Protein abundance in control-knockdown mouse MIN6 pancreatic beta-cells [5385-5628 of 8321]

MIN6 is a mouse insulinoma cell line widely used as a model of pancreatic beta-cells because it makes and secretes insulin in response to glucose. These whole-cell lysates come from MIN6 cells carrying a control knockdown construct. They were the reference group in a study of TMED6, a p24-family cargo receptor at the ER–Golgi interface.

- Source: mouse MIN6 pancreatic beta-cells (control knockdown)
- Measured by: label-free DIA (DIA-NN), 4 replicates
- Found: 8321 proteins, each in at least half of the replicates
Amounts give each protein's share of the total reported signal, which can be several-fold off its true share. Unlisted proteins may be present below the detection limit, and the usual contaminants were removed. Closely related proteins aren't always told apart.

| symbol | description | share (ppm) | seen in |
| --- | --- | --- | --- |
| Hmces | Abasic site processing protein HMCES | 19 | 4/4 |
| Timm17b | Mitochondrial import inner membrane translocase subunit Tim17-B | 19 | 4/4 |
| Eif4e3 | Eukaryotic translation initiation factor 4E type 3 | 19 | 4/4 |
| Slc2a13 | Proton myo-inositol cotransporter | 19 | 4/4 |
| Tshz1 | Teashirt homolog 1 | 19 | 4/4 |
| Mlkl | Mixed lineage kinase domain-like protein | 19 | 4/4 |
| Ybx3 | Y-box-binding protein 3 | 19 | 4/4 |
| Blvrb | Flavin reductase (NADPH) | 19 | 4/4 |
| Ubl7 | Ubiquitin-like protein 7 | 19 | 4/4 |
| Epn2 | Epsin-2 | 19 | 4/4 |
| Wdr25 | WD repeat-containing protein 25 | 19 | 4/4 |
| Il6st | Interleukin-6 receptor subunit beta | 19 | 4/4 |
| Ap3m2 | AP-3 complex subunit mu-2 | 19 | 4/4 |
| Jmy | Junction-mediating and regulatory protein | 19 | 4/4 |
| Elp4 | Elongator complex protein 4 | 19 | 4/4 |
| Srsf2 | Serine/arginine-rich splicing factor 2 | 19 | 4/4 |
| Bltp3b | Bridge-like lipid transfer protein family member 3B | 19 | 4/4 |
| Itgb5 | Integrin beta-5 | 19 | 4/4 |
| Trafd1 | TRAF-type zinc finger domain-containing protein 1 | 19 | 4/4 |
| Prkaa2 | 5'-AMP-activated protein kinase catalytic subunit alpha-2 | 19 | 4/4 |
| Tmod3 | Tropomodulin-3 | 19 | 4/4 |
| Trappc2 | Trafficking protein particle complex subunit 2 | 19 | 4/4 |
| Scnn1b | Epithelial sodium channel subunit beta | 19 | 4/4 |
| Napb | Beta-soluble NSF attachment protein | 19 | 4/4 |
| Helb | DNA helicase B | 19 | 4/4 |
| Lgals8 | Galectin-8 | 19 | 4/4 |
| Ptprg | Receptor-type tyrosine-protein phosphatase gamma | 19 | 4/4 |
| Dgat1 | Diacylglycerol O-acyltransferase 1 | 19 | 4/4 |
| Resf1 | Retroelement silencing factor 1 | 19 | 4/4 |
| Scarb1 | Scavenger receptor class B member 1 | 19 | 4/4 |
| Sesn1 | Sestrin-1 | 19 | 4/4 |
| Hells | Lymphocyte-specific helicase | 19 | 4/4 |
| Mmab | Corrinoid adenosyltransferase MMAB | 19 | 4/4 |
| Fnip1 | Folliculin-interacting protein 1 | 19 | 4/4 |
| Acbd6 | Acyl-CoA-binding domain-containing protein 6 | 19 | 4/4 |
| Casp9 | Caspase-9 | 19 | 4/4 |
| Slc7a6os | Probable RNA polymerase II nuclear localization protein SLC7A6OS | 19 | 4/4 |
| Mios | GATOR2 complex protein MIOS | 19 | 4/4 |
| Ptk2 | Focal adhesion kinase 1 | 19 | 4/4 |
| Apc | Adenomatous polyposis coli protein | 19 | 4/4 |
| Clcn6 | H(+)/Cl(-) exchange transporter 6 | 19 | 4/4 |
| Srsf11 | Serine and arginine-rich splicing factor 11 | 19 | 4/4 |
| Senp1 | Sentrin-specific protease 1 | 19 | 4/4 |
| Rpe | Ribulose-phosphate 3-epimerase | 19 | 4/4 |
| Pip5k1c | Phosphatidylinositol 4-phosphate 5-kinase type-1 gamma | 19 | 4/4 |
| Dgke | Diacylglycerol kinase epsilon | 19 | 4/4 |
| AW551984 | Expressed sequence AW551984 | 19 | 4/4 |
| Trim59 | Tripartite motif-containing protein 59 | 19 | 4/4 |
| Ppp5c | Serine/threonine-protein phosphatase 5 | 19 | 4/4 |
| Slitrk1 | SLIT and NTRK-like protein 1 | 19 | 4/4 |
| Snx14 | Sorting nexin-14 | 19 | 4/4 |
| Ccdc25 | Coiled-coil domain-containing protein 25 | 19 | 4/4 |
| Inpp1 | Inositol polyphosphate 1-phosphatase | 19 | 4/4 |
| Fmo5 | Flavin-containing monooxygenase 5 | 19 | 4/4 |
| Rps6ka6 | Ribosomal protein S6 kinase alpha-6 | 19 | 4/4 |
| Trim23 | E3 ubiquitin-protein ligase TRIM23 | 19 | 3/4 |
| Elmo2 | Engulfment and cell motility protein 2 | 19 | 4/4 |
| Riok2 | Serine/threonine-protein kinase RIO2 | 19 | 4/4 |
| Entpd7 | Ectonucleoside triphosphate diphosphohydrolase 7 | 19 | 4/4 |
| Ahcyl2 | Putative adenosylhomocysteinase 3 | 18 | 4/4 |
| Pnpla6 | Patatin-like phospholipase domain containing 6 | 18 | 4/4 |
| Atp8b2 | Phospholipid-transporting ATPase ID | 18 | 4/4 |
| Mrps16 | Small ribosomal subunit protein bS16m | 18 | 4/4 |
| Epha7 | Ephrin type-A receptor 7 | 18 | 4/4 |
| Wnk4 | Serine/threonine-protein kinase WNK4 | 18 | 4/4 |
| Ppp1r11 | E3 ubiquitin-protein ligase PPP1R11 | 18 | 4/4 |
| Toe1 | Target of EGR1 protein 1 | 18 | 4/4 |
| Elavl2 | ELAV-like protein | 18 | 4/4 |
| Upf3b | UPF3 regulator of nonsense transcripts homolog B (yeast) | 18 | 4/4 |
| Cep76 | Centrosomal protein of 76 kDa | 18 | 4/4 |
| Dennd10 | DENN domain-containing protein 10 | 18 | 4/4 |
| Washc3 | WASH complex subunit 3 | 18 | 4/4 |
| Pex26 | Peroxisome assembly protein 26 | 18 | 4/4 |
| Usp40 | Ubiquitin carboxyl-terminal hydrolase 40 | 18 | 4/4 |
| Rc3h1 | Roquin-1 | 18 | 4/4 |
| Ccp110 | Centriolar coiled-coil protein of 110 kDa | 18 | 4/4 |
| Wrap53 | Telomerase Cajal body protein 1 | 18 | 4/4 |
| Lrfn4 | Leucine-rich repeat and fibronectin type-III domain-containing protein 4 | 18 | 4/4 |
| Map2k5 | Dual specificity mitogen-activated protein kinase kinase 5 | 18 | 4/4 |
| Popdc1 | Popeye domain-containing protein 1 | 18 | 4/4 |
| Mien1 | Migration and invasion enhancer 1 | 18 | 4/4 |
| Afg2a | ATPase family gene 2 protein homolog A | 18 | 4/4 |
| Bad | Bcl2-associated agonist of cell death | 18 | 4/4 |
| Rsf1 | Remodeling and spacing factor 1 | 18 | 4/4 |
| Mks1 | Tectonic-like complex member MKS1 | 18 | 4/4 |
| Utp15 | U3 small nucleolar RNA-associated protein 15 homolog | 18 | 4/4 |
| Actr8 | Actin-related protein 8 | 18 | 4/4 |
| Suds3 | Sin3 histone deacetylase corepressor complex component SDS3 | 18 | 4/4 |
| Fbxo42 | F-box only protein 42 | 18 | 4/4 |
| Tox4 | TOX high mobility group box family member 4 | 18 | 4/4 |
| Pstk | L-seryl-tRNA(Sec) kinase | 18 | 4/4 |
| Cmip | C-Maf-inducing protein | 18 | 4/4 |
| Lipe | Hormone-sensitive lipase | 18 | 4/4 |
| Sgsm1 | Small G protein signaling modulator 1 | 18 | 4/4 |
| Ercc6 | DNA excision repair protein ERCC-6 | 18 | 4/4 |
| Rai2 | Retinoic acid-induced protein 2 | 18 | 4/4 |
| Frrs1 | Ferric-chelate reductase 1 | 18 | 4/4 |
| Epb41l1 | Erythrocyte membrane protein band 4.1 like 1 | 18 | 4/4 |
| Rexo1 | RNA exonuclease 1 homolog | 18 | 4/4 |
| Dop1b | Protein DOP1B | 18 | 4/4 |
| Fbxl6 | F-box/LRR-repeat protein 6 | 18 | 4/4 |
| Lzts3 | Leucine zipper putative tumor suppressor 3 | 18 | 4/4 |
| Abtb3 | Ankyrin repeat- and BTB/POZ domain-containing protein 3 | 18 | 4/4 |
| Adnp2 | Activity-dependent neuroprotector homeobox protein 2 | 18 | 4/4 |
| Q8C5K5 | Uncharacterized protein CXorf38 homolog | 18 | 4/4 |
| Zfyve1 | Zinc finger FYVE domain-containing protein 1 | 18 | 4/4 |
| Kcnh1 | Voltage-gated delayed rectifier potassium channel KCNH1 | 18 | 4/4 |
| Mnd1 | Meiotic nuclear division protein 1 homolog | 18 | 4/4 |
| Cenpi | Centromere protein I | 18 | 4/4 |
| Hcfc2 | Host cell factor 2 | 18 | 4/4 |
| Zfp91 | E3 ubiquitin-protein ligase ZFP91 | 18 | 4/4 |
| Homer1 | Homer protein homolog 1 | 18 | 4/4 |
| Heatr3 | HEAT repeat-containing protein 3 | 18 | 4/4 |
| Slc41a3 | Solute carrier family 41 member 3 | 18 | 4/4 |
| Cbl | E3 ubiquitin-protein ligase CBL | 18 | 4/4 |
| Maf | Transcription factor Maf | 18 | 4/4 |
| Orc1 | Origin recognition complex subunit 1 | 18 | 4/4 |
| Pafah2 | Platelet-activating factor acetylhydrolase 2, cytoplasmic | 18 | 4/4 |
| Cdv3 | Protein CDV3 | 18 | 4/4 |
| Cpeb4 | Cytoplasmic polyadenylation element-binding protein 4 | 18 | 4/4 |
| Fcf1 | rRNA-processing protein FCF1 homolog | 18 | 4/4 |
| Ago1 | Protein argonaute-1 | 18 | 4/4 |
| Timm21 | Mitochondrial import inner membrane translocase subunit Tim21 | 18 | 4/4 |
| Gnl3l | Guanine nucleotide-binding protein-like 3-like protein | 18 | 4/4 |
| Cda | Cytidine deaminase | 18 | 4/4 |
| Jade3 | Protein Jade-3 | 18 | 4/4 |
| Nop53 | Ribosome biogenesis protein NOP53 | 18 | 4/4 |
| Lrch4 | Leucine-rich repeat and calponin homology domain-containing protein 4 | 18 | 4/4 |
| Trmt11 | tRNA (guanine(10)-N(2))-methyltransferase homolog | 18 | 4/4 |
| P2rx4 | Purinergic receptor P2X, ligand-gated ion channel 4 | 18 | 4/4 |
| Zswim8 | Zinc finger SWIM domain-containing protein 8 | 18 | 4/4 |
| Uqcc3 | Ubiquinol-cytochrome-c reductase complex assembly factor 3 | 18 | 4/4 |
| Cyb5r4 | Cytochrome b5 reductase 4 | 18 | 4/4 |
| Six1 | Homeobox protein SIX1 | 18 | 4/4 |
| Uhrf1 | E3 ubiquitin-protein ligase UHRF1 | 18 | 4/4 |
| Slc29a3 | Equilibrative nucleoside transporter 3 | 18 | 4/4 |
| Rbm15b | Putative RNA-binding protein 15B | 18 | 4/4 |
| Xrcc1 | DNA repair protein XRCC1 | 18 | 4/4 |
| Ror2 | Tyrosine-protein kinase transmembrane receptor ROR2 | 18 | 4/4 |
| Cth | Cystathionine gamma-lyase | 18 | 4/4 |
| Sdr39u1 | Epimerase family protein SDR39U1 | 18 | 4/4 |
| Slc1a5 | Amino acid transporter | 18 | 4/4 |
| Ube2a | Ubiquitin-conjugating enzyme E2 A | 18 | 4/4 |
| Dnajc18 | DnaJ homolog subfamily C member 18 | 18 | 4/4 |
| Larp7 | La-related protein 7 | 18 | 4/4 |
| Ttc4 | Tetratricopeptide repeat protein 4 | 18 | 4/4 |
| Prpf18 | Pre-mRNA-splicing factor 18 | 18 | 4/4 |
| Golph3 | Golgi phosphoprotein 3 | 18 | 4/4 |
| Rlig1 | RNA ligase 1 | 18 | 4/4 |
| Rpusd4 | Pseudouridylate synthase RPUSD4, mitochondrial | 18 | 4/4 |
| Exoc5 | Exocyst complex component 5 | 18 | 4/4 |
| Tlcd4 | TLC domain-containing protein 4 | 18 | 4/4 |
| Gcc1 | GRIP and coiled-coil domain-containing protein 1 | 18 | 4/4 |
| Kcnab2 | Voltage-gated potassium channel subunit beta-2 | 18 | 4/4 |
| Ints12 | Integrator complex subunit 12 | 18 | 4/4 |
| Esrrg | Estrogen-related receptor gamma | 18 | 4/4 |
| Scaper | S phase cyclin A-associated protein in the ER | 18 | 4/4 |
| Tpgs1 | Tubulin polyglutamylase complex subunit 1 | 18 | 4/4 |
| Phf12 | PHD finger protein 12 | 18 | 4/4 |
| Syt11 | Synaptotagmin-11 | 18 | 4/4 |
| Mib2 | E3 ubiquitin-protein ligase MIB2 | 18 | 4/4 |
| Tuft1 | Tuftelin | 18 | 4/4 |
| Polr3c | DNA-directed RNA polymerase III subunit RPC3 | 18 | 4/4 |
| Klhl32 | Kelch-like 32 | 18 | 4/4 |
| Atp2c1 | Calcium-transporting ATPase type 2C member 1 | 18 | 4/4 |
| Zfp446 | Zinc finger protein 446 | 17 | 4/4 |
| Rabl3 | Rab-like protein 3 | 17 | 4/4 |
| Zc2hc1a | Zinc finger C2HC domain-containing protein 1A | 17 | 4/4 |
| Lrrc1 | Leucine-rich repeat-containing protein 1 | 17 | 4/4 |
| Map2k7 | Dual specificity mitogen-activated protein kinase kinase 7 | 17 | 4/4 |
| Tnfsf9 | Tumor necrosis factor ligand superfamily member 9 | 17 | 4/4 |
| Scamp3 | Secretory carrier-associated membrane protein 3 | 17 | 4/4 |
| Atxn7l3b | Ataxin-7-like protein 3B | 17 | 4/4 |
| Ptdss1 | Phosphatidylserine synthase 1 | 17 | 4/4 |
| Myo3b | Myosin-IIIb | 17 | 4/4 |
| Rabepk | Rab9 effector protein with kelch motifs | 17 | 4/4 |
| Psmg3 | Proteasome assembly chaperone 3 | 17 | 4/4 |
| Xxylt1 | Xyloside xylosyltransferase 1 | 17 | 4/4 |
| Wdfy2 | WD repeat and FYVE domain-containing protein 2 | 17 | 4/4 |
| Arnt | Aryl hydrocarbon receptor nuclear translocator | 17 | 4/4 |
| Gm21992 | Predicted gene 21992 | 17 | 4/4 |
| Phactr4 | Phosphatase and actin regulator 4 | 17 | 4/4 |
| St8sia3 | Alpha-N-acetylneuraminate alpha-2,8-sialyltransferase ST8SIA3 | 17 | 4/4 |
| Kif2c | Kinesin-like protein KIF2C | 17 | 4/4 |
| Igfbpl1 | Insulin-like growth factor-binding protein-like 1 | 17 | 4/4 |
| Cxxc5 | CXXC-type zinc finger protein 5 | 17 | 4/4 |
| Gatd1 | Glutamine amidotransferase-like class 1 domain-containing protein 1 | 17 | 4/4 |
| Tmem151b | Transmembrane protein 151B | 17 | 4/4 |
| Cbfa2t2 | Protein CBFA2T2 | 17 | 4/4 |
| Dctn3 | Dynactin subunit 3 | 17 | 4/4 |
| Pabir1 | P2R1A-PPP2R2A-interacting phosphatase regulator 1 | 17 | 4/4 |
| Wdr41 | WD repeat-containing protein 41 | 17 | 4/4 |
| Ada | Adenosine deaminase | 17 | 4/4 |
| Serpinb1a | Leukocyte elastase inhibitor A | 17 | 4/4 |
| Nuf2 | Kinetochore protein Nuf2 | 17 | 4/4 |
| Trerf1 | Transcriptional-regulating factor 1 | 17 | 4/4 |
| Rflnb | Refilin-B | 17 | 4/4 |
| Vrk2 | Serine/threonine-protein kinase VRK2 | 17 | 4/4 |
| Gle1 | mRNA export factor GLE1 | 17 | 4/4 |
| Cdan1 | Codanin-1 | 17 | 4/4 |
| Pus7 | Pseudouridylate synthase 7 homolog | 17 | 4/4 |
| Trappc13 | Trafficking protein particle complex subunit 13 | 17 | 4/4 |
| Fhdc1 | FH2 domain-containing protein 1 | 17 | 4/4 |
| Coil | Coilin | 17 | 4/4 |
| Mrps10 | Small ribosomal subunit protein uS10m | 17 | 4/4 |
| Wrnip1 | ATPase WRNIP1 | 17 | 4/4 |
| Isca1 | Iron-sulfur cluster assembly 1 homolog, mitochondrial | 17 | 4/4 |
| Prmt7 | Protein arginine N-methyltransferase 7 | 17 | 4/4 |
| Dsg2 | Desmoglein-2 | 17 | 4/4 |
| Frmd4a | FERM domain-containing protein 4A | 17 | 4/4 |
| Vps54 | Vacuolar protein sorting-associated protein 54 | 17 | 4/4 |
| Pygo2 | Pygopus 2 | 17 | 4/4 |
| Cep68 | Centrosomal protein of 68 kDa | 17 | 4/4 |
| Cwc22 | Pre-mRNA-splicing factor CWC22 homolog | 17 | 4/4 |
| Cryl1 | Lambda-crystallin homolog | 17 | 4/4 |
| Dnttip1 | Deoxynucleotidyltransferase terminal-interacting protein 1 | 17 | 4/4 |
| Ift27 | Intraflagellar transport protein 27 homolog | 17 | 4/4 |
| Igsf11 | Immunoglobulin superfamily member 11 | 17 | 4/4 |
| Rnaseh2c | Ribonuclease H2 subunit C | 17 | 4/4 |
| Klc4 | Kinesin light chain 4 | 17 | 4/4 |
| Lysmd3 | LysM and putative peptidoglycan-binding domain-containing protein 3 | 17 | 4/4 |
| Rsu1 | Ras suppressor protein 1 | 17 | 4/4 |
| Ccnl1 | Cyclin-L1 | 17 | 4/4 |
| Slc12a6 | Solute carrier family 12 member 6 | 17 | 4/4 |
| Cxxc1 | CXXC-type zinc finger protein 1 | 17 | 4/4 |
| Gm49804 | Small ribosomal subunit protein eS10 | 17 | 4/4 |
| Camsap3 | Calmodulin-regulated spectrin-associated protein 3 | 17 | 4/4 |
| Ly96 | Lymphocyte antigen 96 | 17 | 4/4 |
| Brwd1 | Bromodomain and WD repeat-containing protein 1 | 17 | 4/4 |
| Uxt | Protein UXT | 17 | 4/4 |
| Tmem63c | Osmosensitive cation channel TMEM63C | 17 | 4/4 |
| Slc4a1ap | Solute carrier family 4 (anion exchanger), member 1, adaptor protein | 17 | 4/4 |
| Ppp6c | Serine/threonine-protein phosphatase 6 catalytic subunit | 17 | 4/4 |
| Tlk1 | Serine/threonine-protein kinase tousled-like 1 | 17 | 4/4 |
| Ripk2 | Receptor-interacting serine/threonine-protein kinase 2 | 17 | 4/4 |
| Med21 | Mediator of RNA polymerase II transcription subunit 21 | 17 | 4/4 |
| Ccdc9 | Coiled-coil domain-containing protein 9 | 17 | 4/4 |
| Trex1 | Three-prime repair exonuclease 1 | 17 | 4/4 |
| Nphp4 | Nephrocystin-4 | 17 | 4/4 |
| Bbs2 | BBSome complex member BBS2 | 17 | 4/4 |
| Rgl1 | Ral guanine nucleotide dissociation stimulator-like 1 | 17 | 4/4 |
| Dusp12 | protein-tyrosine-phosphatase | 17 | 4/4 |
| Fah | Fumarylacetoacetase | 17 | 4/4 |
| Znhit3 | Zinc finger HIT domain-containing protein 3 | 17 | 4/4 |